== Histamine N-methyltransferase (HNMT), Homo sapiens (entries 1 to 230 of 460) ==

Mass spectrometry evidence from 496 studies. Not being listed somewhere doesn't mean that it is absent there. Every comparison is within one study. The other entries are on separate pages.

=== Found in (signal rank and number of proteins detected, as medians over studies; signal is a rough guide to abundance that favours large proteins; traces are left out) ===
VL-17A cells  rank 420 of 6100 (1 study)
skull bone marrow  rank 440 of 4300 (1 study)
right ventricle myocardium  rank 400 of 2600 (1 study)
circulating osteoprogenitor cells  rank 420 of 2900 (1 study)
liver  rank 540 of 4700 (20 studies, middle half 400 to 620)
cultured adipocytes  rank 610 of 6000 (1 study)
vertebra bone marrow  rank 590 of 5400 (1 study)
thoracic aorta  rank 720 of 6800 (1 study)
pelvis bone marrow  rank 660 of 5500 (1 study)
primary hepatocytes  rank 660 of 4900 (3 studies, 640 to 770)
hepatocytes  rank 570 of 3500 (7 studies, 390 to 1100)
hepatocyte spheroids  rank 600 of 3200 (3 studies, 570 to 1000)
left ventricle myocardium  rank 570 of 2700 (1 study)
Huh-7 Lunet cells  rank 570 of 2700 (1 study)
bile  rank 510 of 2000 (2 studies, 440 to 580)
liver metastasis  rank 970 of 7000 (1 study)
urinary bladder  rank 650 of 3100 (2 studies, 500 to 800)
microglia  rank 1000 of 7200 (1 study)
synovial membrane  rank 1000 of 7000 (1 study)
prostate tumor orthograft (Homo sapiens with Mus musculus)  rank 670 of 3100 (1 study)
colon goblet cells  rank 1000 of 6800 (1 study)
differentiated neural progenitor cells  rank 940 of 5900 (1 study)
liver spheroids  rank 1000 of 5900 (1 study)
subcutaneous adipose tissue  rank 730 of 3100 (4 studies, 240 to 1400)
HepG2 cells  rank 1100 of 6400 (18 studies, middle half 610 to 1300)
iPSC-derived macrophages  rank 890 of 4500 (4 studies, 280 to 1700)
kidney  rank 740 of 3000 (9 studies, middle half 710 to 1500)
small airway  rank 710 of 2600 (1 study)
LGG275 astrocytoma cells  rank 1100 of 5300 (1 study)
olfactory mucosa  rank 840 of 3300 (1 study)
aortic valve  rank 900 of 3800 (1 study)
kidney cortex  rank 1000 of 4600 (2 studies, 700 to 1300)
Huh7 cells (Homo sapiens with SARS coronavirus)  rank 1200 of 6500 (1 study)
pancreatic tumor  rank 1100 of 5100 (4 studies, 640 to 1800)
breast  rank 1200 of 5900 (3 studies, 1000 to 1800)
honeycomb cyst airway  rank 900 of 3500 (1 study)
olfactory bulb  rank 840 of 3000 (2 studies, 660 to 1000)
meningioma  rank 720 of 2100 (1 study)
alveoli  rank 580 of 1400 (1 study)
kidney tubules  rank 1100 of 5000 (1 study)
adipocytes  rank 960 of 3700 (2 studies, 540 to 1400)
H1792 cells  rank 880 of 2900 (1 study)
mitral valve  rank 900 of 3000 (1 study)
iPSC-derived microglia  rank 1100 of 4800 (4 studies, 310 to 2800)
anterior lens capsule  rank 1300 of 5500 (1 study)
monocyte-derived macrophages  rank 1100 of 3900 (10 studies, middle half 880 to 1500)
monocyte-derived mature dendritic cells  rank 1100 of 3900 (1 study)
Huh7 cells  rank 1500 of 7400 (9 studies, middle half 1300 to 2400)
tumor  rank 1400 of 6200 (1 study)
monocytes  rank 970 of 2900 (4 studies, 880 to 1200)
Huh7 cells (Homo sapiens with MERS coronavirus)  rank 1500 of 6900 (1 study)
uterine fluid  rank 890 of 2400 (1 study)
glioblastoma  rank 1200 of 4300 (4 studies, 850 to 4200)
sweat  rank 550 of 920 (2 studies, 530 to 580)
C3A cells  rank 1100 of 3400 (1 study)
intestinal organoid monolayers (Homo sapiens with microbial community)  rank 1500 of 6300 (1 study)
epithelium overlying fibroblastic foci  rank 920 of 2500 (1 study)
visceral adipose tissue  rank 880 of 2300 (3 studies, 610 to 1100)
lung  rank 1200 of 4000 (8 studies, middle half 950 to 1500)
cancer-associated fibroblasts  rank 1500 of 6400 (1 study)
SNU-387 cells  rank 1500 of 6300 (2 studies, 1200 to 1900)
cytotrophoblast progenitor cells  rank 1100 of 2900 (1 study)
vertebra  rank 1500 of 5700 (1 study)
seminal vesicle  rank 860 of 1800 (1 study)
monocytes (Homo sapiens with Zika virus)  rank 1100 of 2800 (1 study)
patient-derived tumoroids  rank 1600 of 6600 (1 study)
monocyte-derived mature dendritic cells (Homo sapiens with Human alphaherpesvirus 1)  rank 1300 of 3900 (1 study)
brain  rank 1400 of 4900 (4 studies, 1200 to 1900)
dermal interstitial fluid  rank 730 of 1300 (1 study)
exocrine pancreas  rank 1600 of 5800 (2 studies, 1400 to 1700)
medulla oblongata  rank 1100 of 2900 (1 study)
white matter  rank 1200 of 3600 (3 studies, 600 to 3300)
brainstem  rank 1300 of 4000 (1 study)
mature monocyte-derived dendritic cells  rank 1300 of 3800 (1 study)
intermediate monocytes  rank 1300 of 4100 (1 study)
lymph node perfusate  rank 800 of 1500 (1 study)
pancreatic tumor stroma  rank 920 of 1900 (1 study)
transplanted colon organoids  rank 1400 of 4700 (1 study)
monocyte-derived mature dendritic cells (Homo sapiens with Human alphaherpesvirus 2)  rank 1300 of 3900 (1 study)
skull  rank 1400 of 4200 (2 studies, 1200 to 1500)
dorsolateral prefrontal cortex  rank 1100 of 2800 (1 study)
pleura  rank 1600 of 5500 (1 study)
ovary  rank 1300 of 3600 (2 studies, 1000 to 1600)
macrophages  rank 1300 of 3600 (2 studies, 700 to 1900)
nasal epithelium ALI culture (Homo sapiens with Severe acute respiratory syndrome coronavirus 2)  rank 1400 of 4300 (1 study)
nasal epithelium ALI culture  rank 1400 of 4300 (1 study)
Huh7 cells (Homo sapiens with Zika virus)  rank 930 of 1800 (1 study)
exocrine pancreas parenchyma  rank 1700 of 5900 (1 study)
cartilage chondrocytes  rank 1200 of 3100 (1 study)
colon mucosa  rank 1300 of 3700 (4 studies, 1100 to 1600)
lung tumor  rank 1700 of 5700 (4 studies, 910 to 3100)
OCI-AML3 cells  rank 1500 of 4300 (3 studies, 1200 to 1700)
Caco-2 cells  rank 1500 of 4900 (6 studies, 560 to 3700)
mature monocyte-derived dendritic cells (Homo sapiens with human herpesvirus 2)  rank 1400 of 3800 (1 study)
AML cells  rank 1700 of 6200 (2 studies, 1300 to 2200)
sperm  rank 1500 of 4500 (4 studies, 1200 to 2100)
sonicate fluid  rank 1200 of 2700 (1 study)
synovial fibroblasts  rank 1700 of 6000 (1 study)
monocyte-derived dendritic cells  rank 1000 of 2100 (1 study)
lung airway cells  rank 870 of 1500 (1 study)
Calu-3 cells (Homo sapiens with Severe acute respiratory syndrome coronavirus 2)  rank 1900 of 7400 (4 studies, 1400 to 2200)
HepAD38 cells  rank 1500 of 4400 (1 study)
right atrium  rank 1600 of 5200 (2 studies, 1400 to 1900)
dentate gyrus  rank 1600 of 4900 (1 study)
colon  rank 1500 of 4400 (6 studies, 840 to 2100)
Huh7 cells (Homo sapiens with Severe acute respiratory syndrome coronavirus 2)  rank 2000 of 7600 (1 study)
air-liquid interface bronchial epithelial cultures (Homo sapiens with Rhinovirus C)  rank 1000 of 1900 (1 study)
pelvis  rank 1700 of 5400 (1 study)
THP-1 macrophages  rank 1600 of 4900 (9 studies, middle half 1300 to 1900)
carotid atherosclerotic plaque  rank 1300 of 3000 (2 studies, 1100 to 1500)
hippocampal graft (Homo sapiens with Mus musculus)  rank 2100 of 7600 (1 study)
H441 cells  rank 2100 of 7700 (2 studies, 1600 to 2500)
liver microtissues  rank 860 of 1300 (1 study)
skin  rank 1600 of 4200 (6 studies, 960 to 2600)
pancreatic stroma  rank 1700 of 5300 (1 study)
breast tumor  rank 1800 of 5800 (2 studies, 1600 to 2100)
prostate  rank 1200 of 2500 (3 studies, 670 to 1600)
bone marrow mesenchymal stem cells  rank 1500 of 4000 (1 study)
tumor interstitial fluid  rank 1200 of 2200 (1 study)
Huh7 cells (Homo sapiens with Poliovirus)  rank 1000 of 1800 (1 study)
prefrontal cortex  rank 1800 of 5100 (2 studies, 510 to 3100)
brown adipocytes  rank 1400 of 3100 (1 study)
urine  rank 1200 of 2200 (3 studies, 1200 to 1600)
substantia nigra  rank 1800 of 5000 (2 studies, 1700 to 1900)
ovarian tumor  rank 2200 of 7300 (3 studies, 1700 to 3100)
choroid plexus organoids  rank 2000 of 6300 (1 study)
pancreatic duct-like organoids  rank 1800 of 5200 (2 studies, 1800 to 1900)
hippocampus  rank 1700 of 4200 (3 studies, 1300 to 2500)
femoral artery  rank 1600 of 3600 (1 study)
high-grade glioma  rank 1500 of 3500 (2 studies, 1400 to 1700)
kidney tubulointerstitium  rank 2100 of 6800 (1 study)
bronchoalveolar lavage fluid  rank 1200 of 2000 (3 studies, 560 to 2200)
jejunal mucosa  rank 2100 of 6400 (1 study)
pancreatic ductal adenocarcinoma xenograft (Homo sapiens with Mus musculus)  rank 1400 of 2800 (1 study)
Huh7 cells (Homo sapiens with Dengue virus)  rank 1100 of 1800 (1 study)
colon submucosa/wall  rank 1400 of 3000 (1 study)
infrarenal aorta  rank 1300 of 2300 (1 study)
SGBS preadipocytes  rank 1300 of 2600 (1 study)
mammary epithelial and breast cancer cell lines  rank 1700 of 4300 (1 study)
articular chondrocytes  rank 2300 of 7200 (1 study)
HepaRG cells  rank 1200 of 2200 (3 studies, 990 to 1500)
giant cell tumor of bone cells  rank 2200 of 7000 (1 study)
rectal cancer  rank 1700 of 4000 (1 study)
pancreas  rank 1800 of 4400 (4 studies, 940 to 2300)
meninges  rank 1400 of 2800 (2 studies, 1300 to 1600)
anus  rank 1400 of 2600 (1 study)
colorectal adenoma  rank 2000 of 5200 (2 studies, 1500 to 2500)
THP-1 cells  rank 2100 of 5900 (12 studies, middle half 1700 to 2500)
testis  rank 2100 of 5700 (1 study)
thrombus  rank 1300 of 2300 (1 study)
skeletal muscle myotubes  rank 1600 of 3400 (2 studies, 1500 to 1700)
colorectal tumor  rank 1800 of 4000 (5 studies, 1100 to 3700)
Calu-3 cells  rank 2500 of 7400 (2 studies, 1700 to 3200)
VCaP cells  rank 2300 of 6300 (2 studies, 2200 to 2300)
mature monocyte-derived dendritic cells (Homo sapiens with human herpesvirus 1)  rank 1800 of 3800 (1 study)
AsPC-1 cells  rank 1800 of 4000 (3 studies, 1600 to 2400)
metastatic pancreatic ductal adenocarcinoma tumor  rank 2400 of 7000 (1 study)
temporal lobe  rank 1800 of 3800 (1 study)
glioblastoma tumor  rank 1600 of 3100 (1 study)
metastatic tumor  rank 1300 of 2100 (1 study)
semen  rank 1200 of 1800 (1 study)
pancreatic tumor epithelium  rank 1700 of 3200 (1 study)
left atrium  rank 2100 of 5300 (1 study)
THP-1 macrophages (Homo sapiens with Vaccinia virus)  rank 2500 of 7200 (1 study)
THP-1 cells (Homo sapiens with Semliki Forest virus)  rank 2100 of 4900 (1 study)
U251 cells  rank 2400 of 6600 (2 studies, 1900 to 3000)
CA1 region of hippocampus  rank 2200 of 5300 (1 study)
ovarian carcinoma  rank 2000 of 4400 (1 study)
HT-29 cells  rank 2900 of 9100 (3 studies, 2000 to 3400)
Mono-Mac-6 cells  rank 2300 of 6000 (1 study)
melanoma  rank 2600 of 7300 (3 studies, 2200 to 3100)
nasal mucosa  rank 1900 of 4000 (1 study)
thyroid gland  rank 1900 of 4000 (1 study)
cerebellum  rank 1900 of 3700 (5 studies, 1100 to 2000)
U937 cells  rank 2200 of 5400 (2 studies, 2100 to 2400)
SW1463 cells  rank 2800 of 8600 (1 study)
bone marrow stromal cells  rank 1600 of 2800 (2 studies, 970 to 2300)
LS174T cells  rank 2400 of 6000 (1 study)
HPAF-II cells  rank 1600 of 2700 (3 studies, 940 to 2300)
fibroblastic foci  rank 1600 of 2700 (1 study)
ascending colon  rank 1500 of 2300 (1 study)
Capan-2 cells  rank 2200 of 4900 (1 study)
Caco-2 cells (Homo sapiens with Severe acute respiratory syndrome coronavirus 2)  rank 2300 of 5100 (4 studies, 1400 to 2900)
stem cell-derived cardiomyocyte aggregates  rank 2000 of 4000 (1 study)
iPSC-derived cardioids  rank 2200 of 4600 (1 study)
MM6 cells  rank 2500 of 5900 (1 study)
MV4-11 cells  rank 2500 of 6300 (6 studies, 1100 to 4200)
bone marrow mesenchymal stromal cells  rank 2400 of 5800 (1 study)
lentoid bodies  rank 3000 of 8700 (1 study)
MDA-MB-468 cells  rank 2500 of 6200 (4 studies, 2200 to 3800)
temporal cortex  rank 2200 of 4800 (2 studies, 1700 to 2800)
LS180 cells  rank 3400 of 11000 (1 study)
pancreatic cancer cell lines  rank 1900 of 3500 (1 study)
esophagus  rank 2500 of 5800 (3 studies, 580 to 4000)
osteoblasts  rank 2800 of 7100 (1 study)
ileum  rank 2000 of 3500 (1 study)
adrenal gland  rank 2800 of 6900 (2 studies, 2700 to 2800)
endometrium  rank 2100 of 4000 (1 study)
cerebral cortex  rank 2500 of 5500 (4 studies, 2200 to 2900)
Huh1 cells  rank 2600 of 5900 (2 studies, 2500 to 2700)
SIG-M5 cells  rank 2600 of 5800 (1 study)
myocardium  rank 2600 of 6000 (1 study)
WM239A cells  rank 2900 of 7200 (1 study)
U1 cells (Homo sapiens with Human immunodeficiency virus 1)  rank 2700 of 6400 (1 study)
pancreatic islets  rank 2300 of 4700 (3 studies, 1100 to 2600)
head and neck squamous cell carcinoma tumor  rank 3300 of 9200 (1 study)
LM3 cells  rank 2500 of 5300 (1 study)
pancreatic neuroendocrine neoplasm  rank 2900 of 7000 (1 study)
mammary xenograft tumor (Homo sapiens with Mus musculus)  rank 3200 of 8100 (1 study)
iPSC-derived retinal pigment epithelium  rank 3100 of 7600 (1 study)
RPTEC/TERT1 cells  rank 2100 of 3300 (2 studies, 1800 to 2400)
intestinal epithelial cell monolayers  rank 2700 of 5500 (1 study)
tumor-associated macrophages  rank 2500 of 4700 (2 studies, 710 to 4300)
parietal cortex  rank 2200 of 3700 (1 study)
LS1034 cells  rank 3200 of 7900 (1 study)
OCI-AML2 cells  rank 2700 of 5200 (2 studies, 2200 to 3100)
frontal cortex  rank 2400 of 4100 (3 studies, 1200 to 2600)
retinal pigment epithelium  rank 3100 of 7100 (1 study)
kidney tubular epithelial cells  rank 3500 of 9200 (1 study)
K029A cells  rank 3100 of 6600 (1 study)
gastric cancer cell lines  rank 3300 of 7500 (1 study)
colorectal cancer organoids  rank 3000 of 6200 (3 studies, 1000 to 3400)
jejunal enterocytes  rank 3000 of 6200 (1 study)
SK-MEL-2 cells  rank 3100 of 6600 (1 study)
colon organoids  rank 2200 of 3300 (3 studies, 970 to 2600)
Panc 10.05 cells  rank 2900 of 5500 (1 study)
BT-474 cells  rank 3000 of 5800 (4 studies, 2300 to 4000)
left ventricle  rank 3100 of 6100 (2 studies, 2600 to 3600)
entorhinal cortex  rank 2700 of 4800 (1 study)
coronary artery smooth muscle cells  rank 2400 of 3800 (1 study)